Title: ARPC1A (Actin-related protein 2/3 complex subunit), Gallus gallus

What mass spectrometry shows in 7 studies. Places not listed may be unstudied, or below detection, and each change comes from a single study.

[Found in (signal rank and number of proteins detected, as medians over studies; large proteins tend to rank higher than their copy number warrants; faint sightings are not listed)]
* brain: no. 540 of 6300 (1 study)
* bursa of Fabricius (Gallus gallus with Reticuloendotheliosis virus): no. 750 of 5600 (1 study)
* chondrogenic micromass culture: no. 860 of 5900 (1 study)
* liver: no. 920 of 5300 (1 study)
* DT40 cells: no. 1400 of 5100 (2 studies, 1200 to 1600)
* midbrain: no. 1700 of 5800 (1 study)

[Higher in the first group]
* day 15 vs day 1 of chondrogenic culture, in chondrogenic micromass cultures from chicken embryonic limb bud chondroprogenitor cells: 1.7-fold (n=3)
* day 6 vs day 1 of chondrogenic culture, in chondrogenic micromass cultures from chicken embryonic limb bud chondroprogenitor cells: 1.7-fold (n=3)